**Mus musculus Ess2 Splicing factor ESS-2 homolog**

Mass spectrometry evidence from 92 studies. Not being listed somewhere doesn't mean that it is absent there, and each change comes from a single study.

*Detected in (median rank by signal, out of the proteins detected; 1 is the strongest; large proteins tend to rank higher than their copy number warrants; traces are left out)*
tenocytes — rank 2600 of 6200 (1 study)
colon — rank 3200 of 8800 (1 study)
GT1-7 cells — rank 2200 of 4200 (1 study)
CGR8 cells — rank 3000 of 6000 (1 study)
Th17 cells — rank 3200 of 6000 (1 study)
retina — rank 3200 of 6100 (2 studies, 2000 to 4500)
spermatogonia — rank 3200 of 5900 (2 studies, 2800 to 3700)
intestinal crypts — rank 2800 of 4100 (1 study)
E0771 cells — rank 3400 of 6000 (1 study)
primary neurons — rank 4200 of 9200 (1 study)
embryonic fibroblasts — rank 3600 of 6500 (7 studies, 2900 to 5300)
BV-2 cells — rank 3500 of 6100 (2 studies, 3000 to 3900)
glomerulus — rank 3600 of 6200 (2 studies, 3500 to 3600)
cytotoxic T cells — rank 3700 of 6700 (4 studies, 3200 to 4100)
activated CD4+ T cells — rank 3100 of 4400 (1 study)
round spermatids — rank 3900 of 7000 (1 study)
embryonic stem cells — rank 3800 of 6600 (10 studies, middle half 2900 to 4400)
B16-F10 cells — rank 4000 of 7400 (1 study)
T cells — rank 4100 of 7400 (1 study)
mast cells — rank 3800 of 6600 (1 study)
pluripotent stem cells — rank 4000 of 7000 (1 study)
small intestine — rank 3500 of 5200 (1 study)
embryo — rank 3700 of 5700 (1 study)
B cells — rank 4100 of 6800 (2 studies, 4000 to 4200)
CD8+ T cells — rank 4100 of 7000 (8 studies, middle half 3900 to 4400)
microglia — rank 4200 of 7000 (3 studies, 3500 to 4800)
blood progenitor cells — rank 4600 of 8300 (1 study)
lymph node T cells — rank 4200 of 7000 (1 study)
NIH-3T3 cells — rank 4200 of 6800 (1 study)
head — rank 3900 of 5800 (1 study)
anterior presomitic mesoderm — rank 4400 of 7500 (1 study)
spermatocytes — rank 4300 of 7000 (1 study)
pancreatic cancer cells — rank 4400 of 7100 (1 study)
somites — rank 4500 of 7500 (1 study)
embryo head — rank 4500 of 7400 (1 study)
posterior presomitic mesoderm — rank 4500 of 7400 (1 study)
CD4+ T cells — rank 4500 of 7200 (4 studies, 3800 to 5000)
hepatoma cells — rank 5100 of 8600 (1 study)
large intestine — rank 4700 of 7300 (1 study)
Th2 cells — rank 4800 of 7200 (1 study)
thymus — rank 5100 of 7900 (2 studies, 5000 to 5100)
liver — rank 5000 of 7500 (2 studies, 2800 to 7100)
testis — rank 5500 of 8600 (3 studies, 5200 to 6800)
kidney glomerulus — rank 5700 of 8800 (1 study)
spinal cord stem cell cultures — rank 5300 of 7700 (1 study)
neuroblastoma tumor — rank 5600 of 8200 (2 studies, 4300 to 7000)

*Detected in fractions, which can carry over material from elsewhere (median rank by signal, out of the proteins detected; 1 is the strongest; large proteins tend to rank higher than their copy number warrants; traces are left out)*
embryonic stem cells, chromatin — rank 950 of 5400 (2 studies, 730 to 1200)

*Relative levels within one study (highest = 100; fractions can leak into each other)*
fractions of neural stem cells: nucleus 100, whole 46, cytosol 22

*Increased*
mouse C3H10T1/2 cells; Acly shRNA knockdown vs control: 1.6x (n=3)
mouse embryonic fibroblasts and early iPSC colonies during reprogramming with Yamanaka factors; CYLD-deficient vs wild-type, day 4 of reprogramming: 1.7x (n=3)
intestinal epithelial cells isolated from the colon of mice; wild-type Citrobacter rodentium infection vs uninfected: 1.4x (n=2)
mouse NIH-3T3 fibroblasts; valinomycin vs vehicle: quantified only in Valinomycin (n=3)
right ventricle of mice; Pkp2 conditional knockout vs control: 1.9x (n=5)

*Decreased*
splenic follicular B cells from mice, sorted and activated in culture with anti-IgM and IL-4 for 24 h; Myc knockout vs control: 1.8x (n=3)
splenic CD23+ B cells from mice, purified and stimulated in vitro; TLR9 ligand added vs none, in wild-type B cells stimulated with anti-IgM and anti-CD40: 1.5x (n=4)
splenic CD23+ B cells from mice, purified and stimulated in vitro; TLR9 ligand added vs none, in Rock1 knockout B cells stimulated with anti-IgM and anti-CD40: 1.5x (n=4)
cytoplasmic fraction of bone marrow cells from INR leukemic mice co-cultured with bone marrow endothelial cells; Compound 27 Elovl1 inhibitor (5 days) vs vehicle: 2x (n=3)
primary cortical neurons cultured from E16.5 C57BL/6 mouse embryos; NMDA-induced chemical LTD vs untreated: 1.6x (n=4)
mouse embryonic fibroblasts and early iPSC colonies during reprogramming with Yamanaka factors; CYLD-deficient vs wild-type, day 3 of reprogramming: 2.2x (n=3)
mouse EPP2 pancreatic cancer cells with doxycycline-induced Cas9; Ctu1 knockout vs control, both with 50 nM rapamycin: 1.5x (n=5)
mouse EPP2 pancreatic cancer cells with doxycycline-induced Cas9; Elp3 knockout vs control, both with 50 nM rapamycin: 1.7x (n=5)
mouse EPP2 pancreatic cancer cells with doxycycline-induced Cas9; 50 nM rapamycin (40 h) vs DMSO in Ctu1 knockout cells: 1.7x (n=5)
oocytes isolated from mouse ovaries; postnatal day 5 vs day 2: 4.2x (n=6)

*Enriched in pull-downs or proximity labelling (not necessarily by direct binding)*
anti-HA pull-downs from mouse B3 pre-B cells; HA-IKZF1 wild-type pull-down vs control cells pull-down: quantified only in IKZF1 wild type (n=3)

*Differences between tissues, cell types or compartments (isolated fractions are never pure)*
Mus musculus; cerebellum vs frontal cortex: 2.8x higher (n=8)
mouse neural stem cells; nucleus vs whole cell input: 2.1x higher (n=4)
mouse neural stem cells; nucleus vs cytosol: 4.4x higher (n=4)

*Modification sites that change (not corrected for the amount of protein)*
S394 and/or S398 phosphorylation (O70279): mouse 3T3-L1 adipocytes differentiated in culture; chronic insulin vs untreated, both insulin-stimulated: 1.9x higher (n=4)
T422 and/or S424 phosphorylation (O70279): mouse Ba/F3 pro-B cells expressing JAK2; JAK2 V617F vs wild-type JAK2, both untreated: quantified only in WT untreated (n=4)
T422 and/or S424 phosphorylation (O70279): mouse Ba/F3 pro-B cells expressing JAK2; EPO vs untreated, wild-type JAK2: 9.8x lower (n=4)
T422 and/or S424 phosphorylation (O70279): mouse Ba/F3 pro-B cells expressing JAK2 V617F; MEK inhibitor vs DMSO: 1.6x higher (n=4)
T453 phosphorylation (O70279): mouse Ba/F3 pro-B cells expressing JAK2 V617F; MEK inhibitor vs DMSO: quantified only in DMSO (n=4)